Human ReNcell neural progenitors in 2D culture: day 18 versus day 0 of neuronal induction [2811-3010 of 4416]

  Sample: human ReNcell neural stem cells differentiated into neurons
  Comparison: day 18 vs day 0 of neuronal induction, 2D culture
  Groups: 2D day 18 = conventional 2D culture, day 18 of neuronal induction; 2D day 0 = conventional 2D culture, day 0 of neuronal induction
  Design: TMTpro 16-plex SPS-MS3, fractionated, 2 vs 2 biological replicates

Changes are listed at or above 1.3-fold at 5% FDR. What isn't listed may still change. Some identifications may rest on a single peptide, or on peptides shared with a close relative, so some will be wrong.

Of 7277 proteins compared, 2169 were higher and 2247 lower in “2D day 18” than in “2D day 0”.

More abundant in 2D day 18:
Protein C1orf43 (C1orf43): 1.7-fold, 2/2 agree; ATPase GET3 (GET3): 1.7-fold, 2/2 agree; BTB/POZ domain-containing protein 3 (BTBD3): 1.7-fold, 2/2 agree; Ephrin type-B receptor 2 (EPHB2): 1.7-fold, 2/2 agree; Gamma-glutamyl hydrolase (GGH): 1.7-fold, 2/2 agree; Neurabin-1 (PPP1R9A): 1.7-fold, 2/2 agree; Receptor-type tyrosine-protein phosphatase S (PTPRS): 1.7-fold, 2/2 agree; Kinesin-like protein KIF13B (KIF13B): 1.7-fold, 2/2 agree; Bridge-like lipid transfer protein family member 2 (BLTP2): 1.7-fold, 2/2 agree; Nicotinate phosphoribosyltransferase (NAPRT): 1.7-fold, 2/2 agree; Hydroxyacyl-coenzyme A dehydrogenase, mitochondrial (HADH): 1.7-fold, 2/2 agree; Transmembrane protein 184C (TMEM184C): 1.7-fold, 2/2 agree; Delta(3,5)-Delta(2,4)-dienoyl-CoA isomerase, mitochondrial (ECH1): 1.7-fold, 2/2 agree; Protein phosphatase 1 regulatory subunit 7 (PPP1R7): 1.7-fold, 2/2 agree; N-acetylglucosamine-6-phosphate deacetylase (AMDHD2): 1.7-fold, 2/2 agree; Coronin-1B (CORO1B): 1.7-fold, 2/2 agree; Derlin-2 (DERL2): 1.7-fold, 2/2 agree; Probable E3 ubiquitin-protein ligase DTX3 (DTX3): 1.7-fold, 2/2 agree; Probable bifunctional dTTP/UTP pyrophosphatase/methyltransferase protein (ASMTL): 1.7-fold, 2/2 agree; Mitochondrial Rho GTPase 1 (RHOT1): 1.7-fold, 2/2 agree; Mitochondrial import inner membrane translocase subunit TIM14 (DNAJC19): 1.7-fold, 2/2 agree; GPI-anchor transamidase (PIGK): 1.7-fold, 2/2 agree.
Trophinin (TRO): 1.7-fold, 2/2 agree; Anoctamin-6 (ANO6): 1.7-fold, 2/2 agree; Transforming growth factor-beta receptor-associated protein 1 (TGFBRAP1): 1.7-fold, 2/2 agree; Translation factor GUF1, mitochondrial (GUF1): 1.6-fold, 2/2 agree; Prenylcysteine oxidase 1 (PCYOX1): 1.6-fold, 2/2 agree; Zinc finger FYVE domain-containing protein 1 (ZFYVE1): 1.6-fold, 2/2 agree; LYR motif-containing protein 4 (LYRM4): 1.6-fold, 2/2 agree; Putative monooxygenase p33MONOX (KIAA1191): 1.6-fold, 2/2 agree; Protein S100-A16 (S100A16): 1.6-fold, 2/2 agree; CDGSH iron-sulfur domain-containing protein 1 (CISD1): 1.6-fold, 2/2 agree; Synaptotagmin-11 (SYT11): 1.6-fold, 2/2 agree; Sorting nexin-12 (SNX12): 1.6-fold, 2/2 agree; Pleckstrin homology domain-containing family B member 1 (PLEKHB1): 1.6-fold, 2/2 agree; Mitochondrial outer membrane protein SLC25A46 (SLC25A46): 1.6-fold, 2/2 agree; Propionyl-CoA carboxylase beta chain, mitochondrial (PCCB): 1.6-fold, 2/2 agree; Utrophin (UTRN): 1.6-fold, 2/2 agree; LRP chaperone MESD (MESD): 1.6-fold, 2/2 agree; Adipocyte plasma membrane-associated protein (APMAP): 1.6-fold, 2/2 agree; Trafficking protein particle complex subunit 10 (TRAPPC10): 1.6-fold, 2/2 agree; Peptide-N(4)-(N-acetyl-beta-glucosaminyl)asparagine amidase (NGLY1): 1.6-fold, 2/2 agree; Diacylglycerol kinase zeta (DGKZ): 1.6-fold, 2/2 agree; Arf-GAP with SH3 domain, ANK repeat and PH domain-containing protein 1 (ASAP1): 1.6-fold, 2/2 agree.
Glutamate--cysteine ligase catalytic subunit (GCLC): 1.6-fold, 2/2 agree; 5'-AMP-activated protein kinase subunit gamma-1 (PRKAG1): 1.6-fold, 2/2 agree; V-type proton ATPase subunit C 1 (ATP6V1C1): 1.6-fold, 2/2 agree; Isovaleryl-CoA dehydrogenase, mitochondrial (IVD): 1.6-fold, 2/2 agree; Serpin B6 (SERPINB6): 1.6-fold, 2/2 agree; Beta-soluble NSF attachment protein (NAPB): 1.6-fold, 2/2 agree; Alpha-1,3/1,6-mannosyltransferase ALG2 (ALG2): 1.6-fold, 2/2 agree; Rhomboid domain-containing protein 2 (RHBDD2): 1.6-fold, 2/2 agree; ATP-binding cassette sub-family B member 10, mitochondrial (ABCB10): 1.6-fold, 2/2 agree; Tyrosine-protein kinase JAK2 (JAK2): 1.6-fold, 2/2 agree; Lysophosphatidic acid phosphatase type 6 (ACP6): 1.6-fold, 2/2 agree; Splicing regulator ARVCF (ARVCF): 1.6-fold, 2/2 agree; Triple QxxK/R motif-containing protein (TRIQK): 1.6-fold, 2/2 agree; Low-density lipoprotein receptor-related protein 2 (LRP2): 1.6-fold, 2/2 agree; Unconventional myosin-Vb (MYO5B): 1.6-fold, 2/2 agree; Kinesin heavy chain isoform 5C (KIF5C): 1.6-fold, 2/2 agree; Protein MTSS 1 (MTSS1): 1.6-fold, 2/2 agree; Secernin-3 (SCRN3): 1.6-fold, 2/2 agree; Mitochondrial transcription rescue factor 1 (MTRES1): 1.6-fold, 2/2 agree; Nicotinamide N-methyltransferase (NNMT): 1.6-fold, 2/2 agree; Dynamin-3 (DNM3): 1.6-fold, 2/2 agree; PRKCA-binding protein (PICK1): 1.6-fold, 2/2 agree.
Disintegrin and metalloproteinase domain-containing protein 15 (ADAM15): 1.6-fold, 2/2 agree; Kynurenine--oxoglutarate transaminase 3 (KYAT3): 1.6-fold, 2/2 agree; Protocadherin-8 (PCDH8): 1.6-fold, 2/2 agree; Son of sevenless homolog 1 (SOS1): 1.6-fold, 2/2 agree; Fibroblast growth factor receptor 1 (FGFR1): 1.6-fold, 2/2 agree; Mitochondrial carrier homolog 1 (MTCH1): 1.6-fold, 2/2 agree; AP-2 complex subunit alpha-1 (AP2A1): 1.6-fold, 2/2 agree; Enoyl-CoA hydratase, mitochondrial (ECHS1): 1.6-fold, 2/2 agree; Patatin-like phospholipase domain-containing protein 6 (PNPLA6): 1.6-fold, 2/2 agree; Calcium-binding and coiled-coil domain-containing protein 1 (CALCOCO1): 1.6-fold, 2/2 agree; E3 ubiquitin-protein ligase NEDD4-like (NEDD4L): 1.6-fold, 2/2 agree; Kelch-like protein 5 (KLHL5): 1.6-fold, 2/2 agree; Zinc fingers and homeoboxes protein 3 (ZHX3): 1.6-fold, 2/2 agree; NADPH--cytochrome P450 reductase (POR): 1.6-fold, 2/2 agree; Glycylpeptide N-tetradecanoyltransferase 2 (NMT2): 1.6-fold, 2/2 agree; AFG1-like ATPase (AFG1L): 1.6-fold, 2/2 agree; Integrin beta-4 (ITGB4): 1.6-fold, 2/2 agree; Nucleoside diphosphate-linked moiety X motif 6 (NUDT6): 1.6-fold, 2/2 agree; GATOR1 complex protein DEPDC5 (DEPDC5): 1.6-fold, 2/2 agree; ATP synthase peripheral stalk subunit d, mitochondrial (ATP5PD): 1.6-fold, 2/2 agree; Lipoprotein lipase (LPL): 1.6-fold, 2/2 agree; Testis-specific Y-encoded-like protein 4 (TSPYL4): 1.6-fold, 2/2 agree.
Guanidinoacetate N-methyltransferase (GAMT): 1.6-fold, 2/2 agree; Xaa-Pro aminopeptidase 1 (XPNPEP1): 1.6-fold, 2/2 agree; NAD-dependent malic enzyme, mitochondrial (ME2): 1.6-fold, 2/2 agree; Intraflagellar transport protein 88 homolog (IFT88): 1.6-fold, 2/2 agree; Plexin-B3 (PLXNB3): 1.6-fold, 2/2 agree; NADP-dependent malic enzyme (ME1): 1.6-fold, 2/2 agree; Protein mono-ADP-ribosyltransferase PARP9 (PARP9): 1.6-fold, 2/2 agree; Rho guanine nucleotide exchange factor TIAM1 (TIAM1): 1.6-fold, 2/2 agree; Solute carrier family 35 member G2 (SLC35G2): 1.6-fold, 2/2 agree; Stearoyl-CoA desaturase 5 (SCD5): 1.6-fold, 2/2 agree; EH domain-containing protein 2 (EHD2): 1.6-fold, 2/2 agree; Centrosomal protein of 68 kDa (CEP68): 1.6-fold, 2/2 agree.

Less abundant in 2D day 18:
ATP-dependent RNA helicase DHX8 (DHX8): 1.6-fold, 2/2 agree; Actin-like protein 6A (ACTL6A): 1.6-fold, 2/2 agree; Ceroid-lipofuscinosis neuronal protein 6 (CLN6): 1.6-fold, 2/2 agree; mRNA-decapping enzyme 1B (DCP1B): 1.6-fold, 2/2 agree; Uncharacterized protein C1orf226 (C1orf226): 1.6-fold, 2/2 agree; E3 ubiquitin-protein ligase RNF126 (RNF126): 1.6-fold, 2/2 agree; Large ribosomal subunit protein uL14 (RPL23): 1.6-fold, 2/2 agree; PAN2-PAN3 deadenylation complex subunit PAN3 (PAN3): 1.6-fold, 2/2 agree; E3 ubiquitin-protein ligase RLIM (RLIM): 1.6-fold, 2/2 agree; SWI/SNF-related matrix-associated actin-dependent regulator of chromatin subfamily A member 4 (SMARCA4): 1.6-fold, 2/2 agree; Homeobox protein PKNOX1 (PKNOX1): 1.6-fold, 2/2 agree; Eukaryotic translation initiation factor 3 subunit E (EIF3E): 1.6-fold, 2/2 agree; Mediator of RNA polymerase II transcription subunit 29 (MED29): 1.6-fold, 2/2 agree; Cleavage and polyadenylation specificity factor subunit 1 (CPSF1): 1.6-fold, 2/2 agree; Small ribosomal subunit protein uS12 (RPS23): 1.6-fold, 2/2 agree; Protein Shroom2 (SHROOM2): 1.6-fold, 2/2 agree; WW domain-binding protein 11 (WBP11): 1.6-fold, 2/2 agree; Heterogeneous nuclear ribonucleoprotein Q (SYNCRIP): 1.6-fold, 2/2 agree; CD2-associated protein (CD2AP): 1.6-fold, 2/2 agree; RNA-binding protein 10 (RBM10): 1.6-fold, 2/2 agree.
ATP-dependent RNA helicase DHX15 (DHX15): 1.6-fold, 2/2 agree; Delta-1-pyrroline-5-carboxylate synthase (ALDH18A1): 1.6-fold, 2/2 agree; 4-hydroxyphenylpyruvate dioxygenase-like protein (HPDL): 1.6-fold, 2/2 agree; General transcription factor IIH subunit 2 (GTF2H2): 1.6-fold, 2/2 agree; ATP-dependent RNA helicase DDX42 (DDX42): 1.6-fold, 2/2 agree; Proteasome assembly chaperone 2 (PSMG2): 1.6-fold, 2/2 agree; Cell growth regulator with EF hand domain protein 1 (CGREF1): 1.6-fold, 2/2 agree; ASNSD1 upstream open reading frame protein (ASDURF): 1.6-fold, 2/2 agree; THO complex subunit 3 (THOC3): 1.6-fold, 2/2 agree; T-complex protein 1 subunit epsilon (CCT5): 1.6-fold, 2/2 agree; Serrate RNA effector molecule homolog (SRRT): 1.6-fold, 2/2 agree; Mediator of RNA polymerase II transcription subunit 21 (MED21): 1.6-fold, 2/2 agree; SAP30-binding protein (SAP30BP): 1.6-fold, 2/2 agree; Ribonucleoprotein PTB-binding 1 (RAVER1): 1.6-fold, 2/2 agree; SURP and G-patch domain-containing protein 1 (SUGP1): 1.6-fold, 2/2 agree; Polycomb group RING finger protein 6 (PCGF6): 1.6-fold, 2/2 agree; Splicing factor 3B subunit 1 (SF3B1): 1.6-fold, 2/2 agree; U4/U6 small nuclear ribonucleoprotein Prp31 (PRPF31): 1.6-fold, 2/2 agree; Prolyl 3-hydroxylase 1 (P3H1): 1.6-fold, 2/2 agree; Sequestosome-1 (SQSTM1): 1.6-fold, 2/2 agree.
Histone acetyltransferase KAT8 (KAT8): 1.6-fold, 2/2 agree; General transcription factor IIH subunit 3 (GTF2H3): 1.6-fold, 2/2 agree; Eukaryotic initiation factor 4A-III (EIF4A3): 1.6-fold, 2/2 agree; Transcriptional regulator QRICH1 (QRICH1): 1.6-fold, 2/2 agree; Biorientation of chromosomes in cell division protein 1-like 1 (BOD1L1): 1.6-fold, 2/2 agree; Protein FAM136A (FAM136A): 1.6-fold, 2/2 agree; Heterogeneous nuclear ribonucleoprotein U (HNRNPU): 1.6-fold, 2/2 agree; Zinc finger protein 330 (ZNF330): 1.6-fold, 2/2 agree; Protein FAM50A (FAM50A): 1.6-fold, 2/2 agree; Phosphoribosylformylglycinamidine synthase (PFAS): 1.6-fold, 2/2 agree; Regulation of nuclear pre-mRNA domain-containing protein 2 (RPRD2): 1.6-fold, 2/2 agree; GPN-loop GTPase 1 (GPN1): 1.6-fold, 2/2 agree; DNL-type zinc finger protein (DNLZ): 1.6-fold, 2/2 agree; SLAIN motif-containing protein 1 (SLAIN1): 1.6-fold, 2/2 agree; Oxysterol-binding protein-related protein 3 (OSBPL3): 1.6-fold, 2/2 agree; Unconventional myosin-Ic (MYO1C): 1.6-fold, 2/2 agree; Mediator of RNA polymerase II transcription subunit 24 (MED24): 1.6-fold, 2/2 agree; ATP-dependent RNA helicase DDX50 (DDX50): 1.6-fold, 2/2 agree; Cyclin-dependent kinase 11B (CDK11B): 1.6-fold, 2/2 agree; Integrator complex subunit 10 (INTS10): 1.6-fold, 2/2 agree.
Stress-induced-phosphoprotein 1 (STIP1): 1.6-fold, 2/2 agree; Parafibromin (CDC73): 1.6-fold, 2/2 agree; Oxidized purine nucleoside triphosphate hydrolase (NUDT1): 1.6-fold, 2/2 agree; S-adenosyl-L-methionine-dependent tRNA 4-demethylwyosine synthase TYW1 (TYW1): 1.6-fold, 2/2 agree; Ubiquitin thioesterase otulin (OTULIN): 1.6-fold, 2/2 agree; Integrator complex subunit 8 (INTS8): 1.6-fold, 2/2 agree; Zinc finger protein 346 (ZNF346): 1.6-fold, 2/2 agree; Peptidyl-prolyl cis-trans isomerase-like 4 (PPIL4): 1.6-fold, 2/2 agree; U2 small nuclear ribonucleoprotein A' (SNRPA1): 1.6-fold, 2/2 agree; Procollagen-lysine,2-oxoglutarate 5-dioxygenase 2 (PLOD2): 1.6-fold, 2/2 agree; Ubiquitin carboxyl-terminal hydrolase isozyme L5 (UCHL5): 1.6-fold, 2/2 agree; eIF5-mimic protein 2 (BZW1): 1.6-fold, 2/2 agree; Transcriptional repressor CTCF (CTCF): 1.6-fold, 2/2 agree; Ubiquitin carboxyl-terminal hydrolase 39 (USP39): 1.6-fold, 2/2 agree; Nuclear migration protein nudC (NUDC): 1.6-fold, 2/2 agree; Zinc finger protein OZF (ZNF146): 1.6-fold, 2/2 agree; Mucolipin-3 (MCOLN3): 1.6-fold, 2/2 agree; CXXC-type zinc finger protein 5 (CXXC5): 1.6-fold, 2/2 agree; Nuclear pore complex protein Nup160 (NUP160): 1.6-fold, 2/2 agree; DnaJ homolog subfamily C member 2 (DNAJC2): 1.6-fold, 2/2 agree.
Importin-7 (IPO7): 1.6-fold, 2/2 agree; Non-POU domain-containing octamer-binding protein (NONO): 1.6-fold, 2/2 agree; tRNA (cytosine(72)-C(5))-methyltransferase NSUN6 (NSUN6): 1.6-fold, 2/2 agree; Kelch-like protein 7 (KLHL7): 1.6-fold, 2/2 agree; Nucleoporin p58/p45 (NUP58): 1.6-fold, 2/2 agree; Eukaryotic translation initiation factor 4H (EIF4H): 1.6-fold, 2/2 agree; Pentraxin-related protein PTX3 (PTX3): 1.6-fold, 2/2 agree; Nucleoporin NUP42 (NUP42): 1.6-fold, 2/2 agree; snRNA-activating protein complex subunit 5 (SNAPC5): 1.6-fold, 2/2 agree; E3 ubiquitin-protein ligase RBX1 (RBX1): 1.6-fold, 2/2 agree; Protein SGT1 homolog (SUGT1): 1.6-fold, 2/2 agree; Scaffold attachment factor B1 (SAFB): 1.6-fold, 2/2 agree; E3 ubiquitin-protein ligase ZFP91 (ZFP91): 1.6-fold, 2/2 agree; Eukaryotic translation initiation factor 1b (EIF1B): 1.6-fold, 2/2 agree; Protein SON (SON): 1.6-fold, 2/2 agree; DNA-directed RNA polymerase II subunit RPB11-a (POLR2J): 1.6-fold, 2/2 agree; Protein PRR14L (PRR14L): 1.6-fold, 2/2 agree; Zinc finger CCCH-type antiviral protein 1 (ZC3HAV1): 1.6-fold, 2/2 agree; Bromodomain-containing protein 9 (BRD9): 1.6-fold, 2/2 agree; T-complex protein 1 subunit alpha (TCP1): 1.6-fold, 2/2 agree.